**Utp23, UTP23, small subunit processome component, Rattus norvegicus**

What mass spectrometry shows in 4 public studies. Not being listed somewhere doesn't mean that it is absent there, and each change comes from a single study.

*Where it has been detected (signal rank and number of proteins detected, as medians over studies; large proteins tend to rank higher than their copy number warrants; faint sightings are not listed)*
* NR8383 cells	rank 3500 of 6000 (1 study)
* heart primordium	rank 4400 of 7200 (1 study)
* primitive heart tube	rank 4600 of 7100 (1 study)
* INS-1E cells	rank 6900 of 10000 (1 study)

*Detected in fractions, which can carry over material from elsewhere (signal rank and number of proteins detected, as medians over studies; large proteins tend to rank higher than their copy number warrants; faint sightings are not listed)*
* INS-1E cells, nucleus	rank 2700 of 9300 (1 study)

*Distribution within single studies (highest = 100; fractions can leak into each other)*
* fractions of INS-1E cells: nucleus 100, membranes 13, whole 12

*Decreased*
* membrane-enriched fraction of rat L6 myoblast cell line differentiated into myotubes; 3 days of differentiation vs undifferentiated myoblasts: 1.8x (n=3)
* membrane-enriched fraction of rat L6 myoblast cell line differentiated into myotubes; 7-day myotubes vs undifferentiated myoblasts: 1.6x (n=3)

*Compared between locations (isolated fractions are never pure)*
* Rattus norvegicus INS-1E cells; nucleus vs total lysate: 7.7x higher (n=3)